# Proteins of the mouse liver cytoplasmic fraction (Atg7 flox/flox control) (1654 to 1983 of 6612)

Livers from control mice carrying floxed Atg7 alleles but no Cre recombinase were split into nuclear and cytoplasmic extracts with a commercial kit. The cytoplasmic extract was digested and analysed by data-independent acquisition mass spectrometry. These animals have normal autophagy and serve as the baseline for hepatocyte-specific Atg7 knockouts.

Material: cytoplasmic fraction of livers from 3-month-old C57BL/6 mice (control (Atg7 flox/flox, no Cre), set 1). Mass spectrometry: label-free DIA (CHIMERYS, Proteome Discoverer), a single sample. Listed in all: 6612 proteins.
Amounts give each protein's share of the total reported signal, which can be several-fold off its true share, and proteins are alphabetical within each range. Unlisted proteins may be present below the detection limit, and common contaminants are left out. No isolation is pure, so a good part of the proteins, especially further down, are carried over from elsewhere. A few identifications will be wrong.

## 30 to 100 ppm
symbol,accession,protein,known location
Abhd6,Q8R2Y0,Monoacylglycerol lipase ABHD6,late endosome membrane and lysosome
Acox3,Q9EPL9,Peroxisomal acyl-coenzyme A oxidase 3,peroxisome
Acsl4,Q9QUJ7,Long-chain-fatty-acid--CoA ligase 4,mitochondrion and peroxisome
Adrm1,Q9JKV1,Proteasomal ubiquitin receptor ADRM1,cytoplasm and nucleus
Ago2,Q8CJG0,Protein argonaute-2,cytoplasm and p-body
Apoo,Q9DCZ4,MICOS complex subunit Mic26,mitochondrion and endoplasmic reticulum
Asgr2,P24721,Asialoglycoprotein receptor 2,membrane
Atp1b3,P97370,Sodium/potassium-transporting ATPase subunit beta-3,apical cell membrane and basolateral cell membrane
Atpaf2,Q91YY4,ATP synthase mitochondrial F1 complex assembly factor 2,mitochondrion
Bag3,Q9JLV1,BAG family molecular chaperone regulator 3,nucleus and cytoplasm
Bcs1l,Q9CZP5,Mitochondrial chaperone BCS1,mitochondrion
Ca1,P13634,Carbonic anhydrase 1,cytoplasm
Cad,B2RQC6,Multifunctional protein CAD,cytoplasm and nucleus
Capns1,O88456,Calpain small subunit 1,cytoplasm and cell membrane
Ccdc22,Q9JIG7,Coiled-coil domain-containing protein 22,endosome and cytoplasm
Cdk5rap3,Q99LM2,CDK5 regulatory subunit-associated protein 3,endoplasmic reticulum and cytoplasm
Clcc1,Q99LI2,Chloride channel CLIC-like protein 1,endoplasmic reticulum
Clpb,Q60649,Mitochondrial disaggregase,mitochondrion
Cmpk2,Q3U5Q7,"UMP-CMP kinase 2, mitochondrial",mitochondrion
Commd3,Q63829,COMM domain-containing protein 3,cytoplasm and nucleus
Copg2,Q9QXK3,Coatomer subunit gamma-2,cytoplasm and cytosol
Coq5,Q9CXI0,"2-methoxy-6-polyprenyl-1,4-benzoquinol methylase, mitochondrial",mitochondrion
Coro7,Q9D2V7,Coronin-7,Golgi and cytoplasmic vesicle
Creld2,Q9CYA0,Protein disulfide isomerase Creld2,endoplasmic reticulum
Cul3,Q9JLV5,Cullin-3,nucleus and Golgi
Cul9,Q80TT8,Cullin-9,cytoplasm
Cyp39a1,Q9JKJ9,24-hydroxycholesterol 7-alpha-hydroxylase,endoplasmic reticulum and microsome membrane
Dbnl,Q62418,Drebrin-like protein,cytoplasm and cytoskeleton
Dlg1,Q811D0,Disks large homolog 1,cell membrane and basolateral cell membrane
Dnaja2,Q9QYJ0,DnaJ homolog subfamily A member 2,membrane
Dpp7,Q9ET22,Dipeptidyl peptidase 2,lysosome and cytoplasmic vesicle
Dynll1,P63168,"Dynein light chain 1, cytoplasmic",cytoplasm and cytoskeleton
Eef1e1,Q9D1M4,Eukaryotic translation elongation factor 1 epsilon-1,cytoplasm and nucleus
Efhd2,Q9D8Y0,EF-hand domain-containing protein D2,membrane raft
Eif4e,P63073,Eukaryotic translation initiation factor 4E,cytoplasm and p-body
Elavl1,P70372,ELAV-like protein 1,cytoplasm and nucleus
Elovl2,Q9JLJ4,Very long chain fatty acid elongase 2,endoplasmic reticulum
Elovl5,Q8BHI7,Very long chain fatty acid elongase 5,endoplasmic reticulum and cell projection
Emc4,Q9CZX9,ER membrane protein complex subunit 4,endoplasmic reticulum
Eps15,P42567,Epidermal growth factor receptor substrate 15,cytoplasm and cell membrane
Esyt1,Q3U7R1,Extended synaptotagmin-1,endoplasmic reticulum and cell membrane
Etnk2,A7MCT6,Ethanolamine kinase 2,
Fis1,Q9CQ92,Mitochondrial fission 1 protein,mitochondrion and peroxisome
Fkbp8,O35465,Peptidyl-prolyl cis-trans isomerase FKBP8,mitochondrion
Flii,Q9JJ28,Protein flightless-1 homolog,nucleus and cytoplasm
Fmo2,Q8K2I3,Dimethylaniline monooxygenase [N-oxide-forming] 2,microsome membrane and endoplasmic reticulum
G3bp2,P97379,Ras GTPase-activating protein-binding protein 2,cytoplasm and stress granule
Gale,Q8R059,UDP-glucose 4-epimerase,
Gba1,P17439,Lysosomal acid glucosylceramidase,lysosome
Gmppa,Q922H4,Mannose-1-phosphate guanylyltransferase regulatory subunit alpha,cytoplasm
Gnb2,P62880,Guanine nucleotide-binding protein G(I)/G(S)/G(T) subunit beta-2,cytoplasm and perinuclear region
Golga2,Q921M4,Golgin subfamily A member 2,Golgi and endoplasmic reticulum
Gvin1,Q80SU7,Interferon-induced very large GTPase 1,cytoplasm and cytosol
Hbs1l,Q69ZS7,HBS1-like protein,cytoplasm
Hnmt,Q91VF2,Histamine N-methyltransferase,cytoplasm
Hnrnpul2,Q00PI9,Heterogeneous nuclear ribonucleoprotein U-like protein 2,nucleus
Hpcal1,P62748,Hippocalcin-like protein 1,membrane
Hsd17b7,O88736,3-keto-steroid reductase/17-beta-hydroxysteroid dehydrogenase 7,endoplasmic reticulum
Htatip2,Q9Z2G9,Protein HTATIP2,cytoplasm
Ifit3,Q64345,Interferon-induced protein with tetratricopeptide repeats 3,cytoplasm and mitochondrion
Impdh2,P24547,Inosine-5'-monophosphate dehydrogenase 2,cytoplasm and nucleus
Insr,P15208,Insulin receptor,cell membrane and recycling endosome membrane
Khsrp,Q3U0V1,Far upstream element-binding protein 2,nucleus and cytoplasm
L3hypdh,Q9CXA2,Trans-L-3-hydroxyproline dehydratase,
Lancl2,Q9JJK2,LanC-like protein 2,nucleus and cytoplasm
Lhpp,Q9D7I5,Phospholysine phosphohistidine inorganic pyrophosphate phosphatase,cytoplasm and nucleus
Lpgat1,Q91YX5,Acyl-CoA:lysophosphatidylglycerol acyltransferase 1,endoplasmic reticulum
Lpp,Q8BFW7,Lipoma-preferred partner homolog,nucleus and cytoplasm
Magt1,Q9CQY5,Dolichyl-diphosphooligosaccharide--protein glycosyltransferase subunit MAGT1,cell membrane and endoplasmic reticulum
Mospd2,Q9CWP6,Motile sperm domain-containing protein 2,endoplasmic reticulum
Mpp1,P70290,55 kDa erythrocyte membrane protein,cell membrane and cell projection
Mrps22,Q9CXW2,Small ribosomal subunit protein mS22,mitochondrion
Mrps35,Q8BJZ4,Small ribosomal subunit protein mS35,mitochondrion
Mrps5,Q99N87,Small ribosomal subunit protein uS5m,mitochondrion
Mrps9,Q9D7N3,Small ribosomal subunit protein uS9m,mitochondrion
Mt-Cyb,P00158,Cytochrome b,mitochondrion
Mydgf,Q9CPT4,Myeloid-derived growth factor,secreted and endoplasmic reticulum
Myh14,Q6URW6,Myosin-14,
Nae1,Q8VBW6,NEDD8-activating enzyme E1 regulatory subunit,cell membrane
Nap1l4,Q78ZA7,Nucleosome assembly protein 1-like 4,nucleus and cytoplasm
Ndufab1,Q9CR21,"Acyl carrier protein, mitochondrial",mitochondrion
Ndufb6,Q3UIU2,NADH dehydrogenase [ubiquinone] 1 beta subcomplex subunit 6,mitochondrion
Nnmt,O55239,Nicotinamide N-methyltransferase,cytoplasm
Nsun2,Q1HFZ0,RNA cytosine C(5)-methyltransferase NSUN2,nucleus and nucleolus
Nt5c,Q9JM14,"5'(3')-deoxyribonucleotidase, cytosolic type",cytoplasm
Oxsr1,Q6P9R2,Serine/threonine-protein kinase OSR1,cytoplasm
Pdhx,Q8BKZ9,"Pyruvate dehydrogenase protein X component, mitochondrial",mitochondrion
Pdk1,Q8BFP9,"[Pyruvate dehydrogenase (acetyl-transferring)] kinase isozyme 1, mitochondrial",mitochondrion
Pepd,Q11136,Xaa-Pro dipeptidase,
Pex1,Q5BL07,Peroxisomal ATPase PEX1,cytoplasm and cytosol
Pfkfb1,P70266,"6-phosphofructo-2-kinase/fructose-2,6-bisphosphatase 1",
Pgap1,Q3UUQ7,GPI inositol-deacylase,endoplasmic reticulum
Pgp,Q8CHP8,Glycerol-3-phosphate phosphatase,
Phkb,Q7TSH2,Phosphorylase b kinase regulatory subunit beta,cell membrane
Pi4ka,E9Q3L2,Phosphatidylinositol 4-kinase alpha,cytoplasm and cell membrane
Ppcs,Q8VDG5,Phosphopantothenate--cysteine ligase,
Ppfibp2,O35711,Liprin-beta-2,
Ppp2r5a,Q6PD03,Serine/threonine-protein phosphatase 2A 56 kDa regulatory subunit alpha isoform,cytoplasm and nucleus
Prkacb,P68181,cAMP-dependent protein kinase catalytic subunit beta,cytoplasm and cell membrane
Psmd9,Q9CR00,26S proteasome non-ATPase regulatory subunit 9,
Rbm25,B2RY56,RNA-binding protein 25,nucleus and cytoplasm
Rps15,P62843,Small ribosomal subunit protein uS19,cytoplasm
Ruvbl1,P60122,RuvB-like 1,nucleus and nucleoplasm
Sec16b,Q91XT4,Protein transport protein Sec16B,endoplasmic reticulum and Golgi
Sel1l,Q9Z2G6,Protein sel-1 homolog 1,endoplasmic reticulum
Septin7,O55131,Septin-7,cytoplasm and chromosome
Sf1,Q64213,Splicing factor 1,nucleus
Sfxn5,Q925N0,Sideroflexin-5,mitochondrion
Sirt2,Q8VDQ8,NAD-dependent protein deacetylase sirtuin-2,nucleus and cytoplasm
Sirt5,Q8K2C6,"NAD-dependent protein deacylase sirtuin-5, mitochondrial",mitochondrion and cytoplasm
Skic3,F8VPK0,Superkiller complex protein 3,cytoplasm and nucleus
Slc22a27,Q76M72,Solute carrier family 22 member 27,cell membrane
Slc25a45,Q8CFJ7,Solute carrier family 25 member 45,mitochondrion
Slc33a1,Q99J27,Acetyl-coenzyme A transporter 1,endoplasmic reticulum
Slc6a12,P31651,Sodium- and chloride-dependent betaine transporter,basolateral cell membrane and cell membrane
Slco2b1,Q8BXB6,Solute carrier organic anion transporter family member 2B1,cell membrane and basal cell membrane
Snrpd2,P62317,Small nuclear ribonucleoprotein Sm D2,cytoplasm and cytosol
Snrpd3,P62320,Small nuclear ribonucleoprotein Sm D3,cytoplasm and cytosol
Snx9,Q91VH2,Sorting nexin-9,cytoplasmic vesicle membrane and cell membrane
Sptb,P15508,"Spectrin beta chain, erythrocytic",cytoplasm and cytoskeleton
Sri,Q6P069,Sorcin,cytoplasm and sarcoplasmic reticulum membrane
Srrt,Q99MR6,Serrate RNA effector molecule homolog,nucleus and nucleoplasm
Sts,P50427,Steryl-sulfatase,microsome membrane and endoplasmic reticulum
Sult1c2,Q9D939,Sulfotransferase 1C2,cytoplasm and lysosome
Tardbp,Q921F2,TAR DNA-binding protein 43,nucleus and cytoplasm
Tars2,Q3UQ84,"Threonine--tRNA ligase, mitochondrial",mitochondrion
Tbrg4,Q91YM4,FAST kinase domain-containing protein 4,mitochondrion
Tfr2,Q9JKX3,Transferrin receptor protein 2,cell membrane and cytoplasm
Tm7sf2,Q71KT5,Delta(14)-sterol reductase TM7SF2,endoplasmic reticulum and microsome membrane
Tm9sf3,Q9ET30,Transmembrane 9 superfamily member 3,membrane
Tomm40,Q9QYA2,Mitochondrial import receptor subunit TOM40 homolog,mitochondrion
Tprg1l,Q9DBS2,Tumor protein p63-regulated gene 1-like protein,cytoplasmic vesicle and secretory vesicle
Ttc39c,Q8VE09,Tetratricopeptide repeat protein 39C,
Uap1,Q91YN5,UDP-N-acetylhexosamine pyrophosphorylase,cytoplasm and cytosol
Uba6,Q8C7R4,Ubiquitin-like modifier-activating enzyme 6,
Ufm1,P61961,Ubiquitin-fold modifier 1,nucleus and cytoplasm
Usp10,P52479,Ubiquitin carboxyl-terminal hydrolase 10,cytoplasm and nucleus
Usp7,Q6A4J8,Ubiquitin carboxyl-terminal hydrolase 7,nucleus and cytoplasm
Vps26b,Q8C0E2,Vacuolar protein sorting-associated protein 26B,cytoplasm and membrane
Yars2,Q8BYL4,"Tyrosine--tRNA ligase, mitochondrial",mitochondrion
Zc3hav1,Q3UPF5,Zinc finger CCCH-type antiviral protein 1,cytoplasm and nucleus

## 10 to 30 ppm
gene,accession,protein name,known location
Aarsd1,Q3THG9,Alanyl-tRNA editing protein Aarsd1,cytoplasm
Abcb10,Q9JI39,"ATP-binding cassette sub-family B member 10, mitochondrial",mitochondrion
Abcb6,Q9DC29,ATP-binding cassette sub-family B member 6,cell membrane and mitochondrion
Acot7,Q91V12,Cytosolic acyl coenzyme A thioester hydrolase,cytoplasm and cytosol
Acot8,P58137,Acyl-coenzyme A thioesterase 8,peroxisome
Acyp1,P56376,Acylphosphatase-1,
Afdn,Q9QZQ1,Afadin,cell junction and adherens junction
Ambp,Q07456,Protein AMBP,secreted and endoplasmic reticulum
Ankfy1,Q810B6,Rabankyrin-5,cytoplasm and endosome membrane
Ap2s1,P62743,AP-2 complex subunit sigma,cell membrane and membrane
Armc1,Q9D7A8,Armadillo repeat-containing protein 1,cytoplasm and mitochondrion
Ascc3,E9PZJ8,Activating signal cointegrator 1 complex subunit 3,nucleus and cytoplasm
Atp6v0d1,P51863,V-type proton ATPase subunit d 1,membrane and lysosome
Bag6,Q9Z1R2,Large proline-rich protein BAG6,cytoplasm and cytosol
Bola1,Q9D8S9,BolA-like protein 1,mitochondrion
Bpgm,P15327,Bisphosphoglycerate mutase,
Bub3,Q9WVA3,Mitotic checkpoint protein BUB3,nucleus and chromosome
Casp3,P70677,Caspase-3,cytoplasm
Cbx3,P23198,Chromobox protein homolog 3,nucleus
Ccdc93,Q7TQK5,Coiled-coil domain-containing protein 93,early endosome
Ccs,Q9WU84,Copper chaperone for superoxide dismutase,cytoplasm
Cd38,P56528,ADP-ribosyl cyclase/cyclic ADP-ribose hydrolase 1,membrane
Cd82,P40237,CD82 antigen,cell membrane and cytoplasmic vesicle
Cept1,Q8BGS7,Choline/ethanolaminephosphotransferase 1,endoplasmic reticulum and nucleus
Cfb,P04186,Complement factor B,secreted and cell surface
Cgn,P59242,Cingulin,cell junction and tight junction
Ckap5,A2AGT5,Cytoskeleton-associated protein 5,cytoplasm and cytoskeleton
Cnbp,P53996,CCHC-type zinc finger nucleic acid binding protein,nucleus and cytoplasm
Cops3,O88543,COP9 signalosome complex subunit 3,cytoplasm and nucleus
Coro1c,Q9WUM4,Coronin-1C,cell membrane and cell projection
Cox7a2,P48771,"Cytochrome c oxidase subunit 7A2, mitochondrial",mitochondrion
Cpne1,Q8C166,Copine-1,nucleus and cytoplasm
Csnk2b,P67871,Casein kinase II subunit beta,nucleus
Ctss,O70370,Cathepsin S,lysosome and secreted
Cul5,Q9D5V5,Cullin-5,nucleus
Czib,Q8BHG2,CXXC motif containing zinc binding protein,
Dcakd,Q8BHC4,Dephospho-CoA kinase domain-containing protein,
Ddx46,Q569Z5,Probable ATP-dependent RNA helicase DDX46,nucleus and cajal body
Dhrs7b,Q99J47,Dehydrogenase/reductase SDR family member 7B,endoplasmic reticulum
Dhx9,O70133,ATP-dependent RNA helicase A,nucleus and nucleoplasm
Dnajb4,Q9D832,DnaJ homolog subfamily B member 4,cytoplasm and cell membrane
Dnajc7,Q9QYI3,DnaJ homolog subfamily C member 7,cytoplasm and nucleus
Dtx3l,Q3UIR3,E3 ubiquitin-protein ligase DTX3L,cytoplasm and nucleus
Dync1i2,O88487,Cytoplasmic dynein 1 intermediate chain 2,cytoplasm and cytoskeleton
Dync1li1,Q8R1Q8,Cytoplasmic dynein 1 light intermediate chain 1,cytoplasm and chromosome
Ecm1,Q61508,Extracellular matrix protein 1,secreted and extracellular space
Eif2b4,Q61749,Translation initiation factor eIF2B subunit delta,cytoplasm and cytosol
Elac2,Q80Y81,Zinc phosphodiesterase ELAC protein 2,mitochondrion and nucleus
Epb41l2,O70318,Band 4.1-like protein 2,cytoplasm and cytoskeleton
Eps15l1,Q60902,Epidermal growth factor receptor substrate 15-like 1,cell membrane and nucleus
Ergic2,Q9CR89,Endoplasmic reticulum-Golgi intermediate compartment protein 2,endoplasmic reticulum and Golgi
Ero1a,Q8R180,ERO1-like protein alpha,endoplasmic reticulum and Golgi
Fam234a,Q8C0Z1,Protein FAM234A,membrane
Fmo4,Q8VHG0,Dimethylaniline monooxygenase [N-oxide-forming] 4,microsome membrane and endoplasmic reticulum
Fyco1,Q8VDC1,FYVE and coiled-coil domain-containing protein 1,cytoplasmic vesicle and autophagosome
Gas2,P11862,Growth arrest-specific protein 2,cytoplasm and cytoskeleton
Gbp3,Q61107,Guanylate-binding protein 3,cytoplasm and perinuclear region
Gbp7,Q91Z40,Guanylate-binding protein 7,cytoplasmic vesicle membrane
Gcc1,Q9D4H2,GRIP and coiled-coil domain-containing protein 1,cytoplasm and Golgi
Get3,O54984,ATPase GET3,cytoplasm and endoplasmic reticulum
Gfm2,Q8R2Q4,"Ribosome-releasing factor 2, mitochondrial",mitochondrion
Gfpt1,P47856,Glutamine--fructose-6-phosphate aminotransferase [isomerizing] 1,
Ggct,Q9D7X8,Gamma-glutamylcyclotransferase,
Golim4,Q8BXA1,Golgi integral membrane protein 4,Golgi and endosome membrane
Grn,P28798,Progranulin,secreted and lysosome
H1-4,P43274,Histone H1.4,nucleus and chromosome
Hacd2,Q9D3B1,Very-long-chain (3R)-3-hydroxyacyl-CoA dehydratase 2,endoplasmic reticulum
Herc4,Q6PAV2,Probable E3 ubiquitin-protein ligase HERC4,cytoplasm and cytosol
Hgs,Q99LI8,Hepatocyte growth factor-regulated tyrosine kinase substrate,cytoplasm and early endosome membrane
Hnrnpa1,P49312,Heterogeneous nuclear ribonucleoprotein A1,nucleus and cytoplasm
Hnrnpll,Q921F4,Heterogeneous nuclear ribonucleoprotein L-like,
Hnrnpul1,Q8VDM6,Heterogeneous nuclear ribonucleoprotein U-like protein 1,nucleus
Iba57,Q8CAK1,"Iron-sulfur cluster assembly factor IBA57, mitochondrial",mitochondrion
Ifitm3,Q9CQW9,Interferon-induced transmembrane protein 3,cell membrane and late endosome membrane
Ilk,O55222,Scaffold protein ILK,cell junction and focal adhesion
Isg15,Q64339,Ubiquitin-like protein ISG15,cytoplasm and secreted
Itih1,Q61702,Inter-alpha-trypsin inhibitor heavy chain H1,secreted
Itpa,Q9D892,Inosine triphosphate pyrophosphatase,cytoplasm
Itpr1,P11881,"Inositol 1,4,5-trisphosphate-gated calcium channel ITPR1",endoplasmic reticulum and cytoplasmic vesicle
Itsn1,Q9Z0R4,Intersectin-1,endomembrane system and synapse
Kctd12,Q6WVG3,BTB/POZ domain-containing protein KCTD12,presynaptic cell membrane and postsynaptic cell membrane
Kdelr2,Q9CQM2,ER lumen protein-retaining receptor 2,endoplasmic reticulum and Golgi
Kif21a,Q9QXL2,Kinesin-like protein KIF21A,cytoplasm and cytoskeleton
Klc4,Q9DBS5,Kinesin light chain 4,cytoplasm and cytoskeleton
Lars2,Q8VDC0,"Probable leucine--tRNA ligase, mitochondrial",mitochondrion
Ldah,Q8BVA5,Lipid droplet-associated hydrolase,lipid droplet and endoplasmic reticulum
Lin7a,Q8JZS0,Protein lin-7 homolog A,cell membrane and basolateral cell membrane
Lin7c,O88952,Protein lin-7 homolog C,cell membrane and basolateral cell membrane
Lrrc47,Q505F5,Leucine-rich repeat-containing protein 47,
Lypla2,Q9WTL7,Acyl-protein thioesterase 2,cytoplasm
Maip1,Q8BHE8,"m-AAA protease-interacting protein 1, mitochondrial",mitochondrion
Man2b2,O54782,Epididymis-specific alpha-mannosidase,secreted
Map2k2,Q63932,Dual specificity mitogen-activated protein kinase kinase 2,cytoplasm and membrane
Mapre1,Q61166,Microtubule-associated protein RP/EB family member 1,cytoplasm and cytoskeleton
Metap1,Q8BP48,Methionine aminopeptidase 1,cytoplasm
Mmab,Q9D273,Corrinoid adenosyltransferase MMAB,mitochondrion
Mrpl11,Q9CQF0,Large ribosomal subunit protein uL11m,mitochondrion
Mrpl12,Q9DB15,Large ribosomal subunit protein bL12m,mitochondrion
Mrpl50,Q8VDT9,Large ribosomal subunit protein mL50,mitochondrion
Mrps23,Q8VE22,Small ribosomal subunit protein mS23,mitochondrion
Mrps30,Q9D0G0,Large ribosomal subunit protein mL65,mitochondrion
Msmo1,Q9CRA4,Methylsterol monooxygenase 1,endoplasmic reticulum
Mtus1,Q5HZI1,Microtubule-associated tumor suppressor 1 homolog,mitochondrion and Golgi
Mtx2,O88441,Metaxin-2,mitochondrion
Naa50,Q6PGB6,N-alpha-acetyltransferase 50,cytoplasm and nucleus
Ndufaf2,Q59J78,NADH dehydrogenase [ubiquinone] 1 alpha subcomplex assembly factor 2,mitochondrion
Nhlrc2,Q8BZW8,NHL repeat-containing protein 2,cytoplasm and cytosol
Nlrx1,Q3TL44,NLR family member X1,mitochondrion
Nmi,O35309,N-myc-interactor,cytoplasm and nucleus
Nmt2,O70311,Glycylpeptide N-tetradecanoyltransferase 2,cytoplasm and membrane
Notch1,Q01705,Neurogenic locus notch homolog protein 1,cell membrane and late endosome membrane
Nudt2,P56380,Bis(5'-nucleosyl)-tetraphosphatase [asymmetrical],
Os9,Q8K2C7,Protein OS-9,endoplasmic reticulum
Pacsin3,Q99JB8,Protein kinase C and casein kinase II substrate protein 3,cytoplasm and cell membrane
Paqr9,Q6TCG2,Membrane progesterone receptor epsilon,cell membrane
Pcyt1a,P49586,Choline-phosphate cytidylyltransferase A,cytoplasm and cytosol
Pdap1,Q3UHX2,28 kDa heat- and acid-stable phosphoprotein,
Pex11a,Q9Z211,Peroxisomal membrane protein 11A,peroxisome
Pex6,Q99LC9,Peroxisomal ATPase PEX6,cytoplasm and cytosol
Pfas,Q5SUR0,Phosphoribosylformylglycinamidine synthase,cytoplasm
Pfkm,P47857,"ATP-dependent 6-phosphofructokinase, muscle type",cytoplasm and cell projection
Phpt1,Q9DAK9,14 kDa phosphohistidine phosphatase,cytoplasm
Phyhd1,Q9DB26,Phytanoyl-CoA dioxygenase domain-containing protein 1,
Pir,Q9D711,Pirin,nucleus and cytoplasm
Pitpna,P53810,Phosphatidylinositol transfer protein alpha isoform,cytoplasm and nucleus
Plbd1,Q8VCI0,Phospholipase B-like 1,lysosome
Ppox,P51175,Protoporphyrinogen oxidase,mitochondrion
Ppp2r2a,Q6P1F6,Serine/threonine-protein phosphatase 2A 55 kDa regulatory subunit B alpha isoform,
Ppt1,O88531,Palmitoyl-protein thioesterase 1,lysosome and secreted
Prkar1a,Q9DBC7,cAMP-dependent protein kinase type I-alpha regulatory subunit,cell membrane
Psme3,P61290,Proteasome activator complex subunit 3,nucleus and cytoplasm
Ptgs1,P22437,Prostaglandin G/H synthase 1,microsome membrane and endoplasmic reticulum
Ptpn23,Q6PB44,Tyrosine-protein phosphatase non-receptor type 23,nucleus and cytoplasm
Ptprf,A2A8L5,Receptor-type tyrosine-protein phosphatase F,membrane
Pygb,Q8CI94,"Glycogen phosphorylase, brain form",
Q5EBG8,Q5EBG8,Uncharacterized protein C1orf50 homolog,
Q8VE95,Q8VE95,UPF0598 protein C8orf82 homolog,
Rbm39,Q8VH51,RNA-binding protein 39,nucleus
Rbm47,Q91WT8,RNA-binding protein 47,nucleus and cytoplasm
Rhot1,Q8BG51,Mitochondrial Rho GTPase 1,mitochondrion
Rmnd1,Q8CI78,Required for meiotic nuclear division protein 1 homolog,mitochondrion
Sart3,Q9JLI8,"Spliceosome associated factor 3, U4/U6 recycling protein",nucleus and nucleoplasm
Scfd1,Q8BRF7,Sec1 family domain-containing protein 1,cytoplasm and endoplasmic reticulum
Selenbp2,Q63836,Selenium-binding protein 2,nucleus and cytoplasm
Sephs1,Q8BH69,"Selenide, water dikinase 1",cell membrane and nucleus
Setd3,Q91WC0,Actin-histidine N-methyltransferase,cytoplasm and nucleus
Sf3b3,Q921M3,Splicing factor 3B subunit 3,nucleus
Sgta,Q8BJU0,Small glutamine-rich tetratricopeptide repeat-containing protein alpha,cytoplasm and nucleus
Siae,P70665,Sialate O-acetylesterase,lysosome and cytoplasm
Sigmar1,O55242,Sigma non-opioid intracellular receptor 1,nucleus and cytoplasmic vesicle
Slc25a23,Q6GQS1,Mitochondrial adenyl nucleotide antiporter SLC25A23,mitochondrion
Slc25a25,A2ASZ8,Mitochondrial adenyl nucleotide antiporter SLC25A25,mitochondrion
Slc67a1,Q78KK3,Solute carrier family 22 member 18,apical cell membrane
Slirp,Q9D8T7,"SRA stem-loop-interacting RNA-binding protein, mitochondrial",mitochondrion and nucleus
Slmap,Q3URD3,Sarcolemmal membrane-associated protein,cell membrane and sarcolemma
Snap23,O09044,Synaptosomal-associated protein 23,cell membrane and synapse
Snx6,Q6P8X1,Sorting nexin-6,early endosome membrane and cytoplasmic vesicle
Sparc,P07214,SPARC,secreted and extracellular space
Srp14,P16254,Signal recognition particle 14 kDa protein,cytoplasm
Srsf3,P84104,Serine/arginine-rich splicing factor 3,nucleus and cytoplasm
Srsf4,Q8VE97,Serine/arginine-rich splicing factor 4,nucleus
Stab2,Q8R4U0,Stabilin-2,cytoplasm and cell membrane
Stard5,Q9EPQ7,StAR-related lipid transfer protein 5,
Stau1,Q9Z108,Double-stranded RNA-binding protein Staufen homolog 1,cytoplasm and rough endoplasmic reticulum
Stim1,P70302,Stromal interaction molecule 1,cell membrane and endoplasmic reticulum
Sub1,P11031,Activated RNA polymerase II transcriptional coactivator p15,nucleus
Supv3l1,Q80YD1,"ATP-dependent RNA helicase SUPV3L1, mitochondrial",nucleus and mitochondrion
Sypl1,O09117,Synaptophysin-like protein 1,cytoplasmic vesicle membrane and melanosome
Tapbp,Q9R233,Tapasin,endoplasmic reticulum
Them4,Q3UUI3,Acyl-coenzyme A thioesterase THEM4,cell membrane and cell projection
Thrap3,Q569Z6,Thyroid hormone receptor-associated protein 3,nucleus and nucleoplasm
Tjp2,Q9Z0U1,Tight junction protein 2,cell junction and adherens junction
Tln2,Q71LX4,Talin-2,cytoplasm and cell junction
Tnpo3,Q6P2B1,Transportin-3,nucleus and cytoplasm
Tpk1,Q9R0M5,Thiamine pyrophosphokinase 1,
Tram1,Q91V04,Translocating chain-associated membrane protein 1,endoplasmic reticulum
Ttll12,Q3UDE2,Tubulin--tyrosine ligase-like protein 12,cytoplasm and midbody
Txndc17,Q9CQM5,Thioredoxin domain-containing protein 17,cytoplasm
Uba3,Q8C878,NEDD8-activating enzyme E1 catalytic subunit,
Uba7,Q9DBK7,Ubiquitin-like modifier-activating enzyme 7,cytoplasm and nucleus
Ubap2l,Q80X50,Ubiquitin-associated protein 2-like,nucleus and chromosome
Ubxn1,Q922Y1,UBX domain-containing protein 1,cytoplasm
Vps25,Q9CQ80,Vacuolar protein-sorting-associated protein 25,cytoplasm and endosome membrane
Vps35l,Q8BWQ6,VPS35 endosomal protein-sorting factor-like,membrane and endosome
Washc1,Q8VDD8,WASH complex subunit 1,early endosome membrane and recycling endosome membrane
Washc2,Q6PGL7,WASH complex subunit 2,early endosome membrane and cell membrane
Washc5,Q8C2E7,WASH complex subunit 5,cytoplasm and cytosol
Yme1l1,O88967,ATP-dependent zinc metalloprotease YME1L1,mitochondrion
Zc3h15,Q3TIV5,Zinc finger CCCH domain-containing protein 15,cytoplasm and nucleus